# Slc4a7 – Sodium bicarbonate cotransporter 3, Rattus norvegicus

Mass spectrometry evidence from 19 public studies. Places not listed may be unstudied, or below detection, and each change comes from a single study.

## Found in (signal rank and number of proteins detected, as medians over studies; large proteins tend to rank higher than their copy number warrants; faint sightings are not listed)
- C6 cells: #600 of 1100 (2 studies, 270 to 940)
- hippocampus: #2800 of 6400 (4 studies, 2600 to 4900)
- INS-1 832/13 cells: #2100 of 3200 (1 study)
- medial prefrontal cortex: #2800 of 4500 (1 study)
- cortical neurons: #3100 of 4700 (1 study)
- spinal cord: #3800 of 6000 (2 studies, 3000 to 4500)
- heart: #4100 of 6500 (2 studies, 3900 to 4300)
- frontal cortex: #4400 of 6700 (1 study)
- neurointermediate lobe of pituitary: #4700 of 7000 (1 study)
- INS-1E cells: #6100 of 10000 (1 study)

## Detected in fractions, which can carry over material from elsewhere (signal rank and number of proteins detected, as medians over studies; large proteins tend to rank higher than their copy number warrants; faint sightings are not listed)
- L6 myoblasts, membranes: #950 of 6200 (1 study)

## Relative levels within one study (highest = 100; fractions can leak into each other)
- angiotumoroids 100, microvascular fragment spheroids 17, tumor cell spheroids 14

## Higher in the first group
- angiotumoroid (tumor cells plus microvascular fragments) vs tumor cell spheroid, in angiotumoroids of primary rat breast tumor cells co-cultured with adipose-derived microvascular fragments in low-attachment culture vs spheroids of primary rat breast tumor cells grown in low-attachment culture: 7.3-fold (n=4)
- angiotumoroid (tumor cells plus microvascular fragments) vs microvascular fragment spheroid, in angiotumoroids of primary rat breast tumor cells co-cultured with adipose-derived microvascular fragments in low-attachment culture vs spheroids of rat adipose-derived microvascular fragments grown in low-attachment culture: 5.3-fold (n=4)

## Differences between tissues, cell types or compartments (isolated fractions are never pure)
- C6 glioma cells vs astrocytes, in Rattus norvegicus: quantified only in C6 glioma (n=11)

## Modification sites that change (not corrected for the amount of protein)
- S262 and/or S265 phosphorylation (Q9R1N3): DNP vs untreated, in differentiated rat L6 myotubes: quantified only in DNP (n=4)
- S262 and/or S265 phosphorylation (Q9R1N3): aripiprazole vs untreated, in differentiated rat L6 myotubes: quantified only in aripiprazole (n=4)
- S271 phosphorylation (Q9R1N3): DNP vs untreated, in differentiated rat L6 myotubes: quantified only in DNP (n=4)
- S276 phosphorylation (Q9R1N3): DNP vs untreated, in differentiated rat L6 myotubes: quantified only in DNP (n=4)
- S31 phosphorylation (Q9R1N3): cyclosporine A (3 days) vs saline vehicle, in kidney of Wistar rats: 1.7-fold lower (n=4)
- S314 phosphorylation (Q9R1N3): hyperosmotic stress vs untreated, in differentiated rat L6 myotubes: 1.8-fold lower (n=3)
- S320 phosphorylation (Q9R1N3): hyperosmotic stress vs untreated, in differentiated rat L6 myotubes: 1.9-fold lower (n=3)
- S329 phosphorylation (Q9R1N3): DNP vs untreated, in differentiated rat L6 myotubes: quantified only in DNP (n=4)
- S386 phosphorylation (Q9R1N3): DNP vs untreated, in differentiated rat L6 myotubes: quantified only in DNP (n=4)
- S386 phosphorylation (Q9R1N3): aripiprazole vs untreated, in differentiated rat L6 myotubes: quantified only in aripiprazole (n=4)
- S404 phosphorylation (Q9R1N3): aripiprazole vs untreated, in differentiated rat L6 myotubes: 4.4-fold higher (n=4)
- S407 phosphorylation (Q9R1N3): berberine vs untreated, in differentiated rat L6 myotubes: 2.1-fold higher (n=4)
- S407 phosphorylation (Q9R1N3): aripiprazole vs untreated, in differentiated rat L6 myotubes: 4.3-fold higher (n=4)
- S407 phosphorylation (Q9R1N3): AICAR and A-769662 vs untreated, in differentiated rat L6 myotubes: 3.9-fold higher (n=3)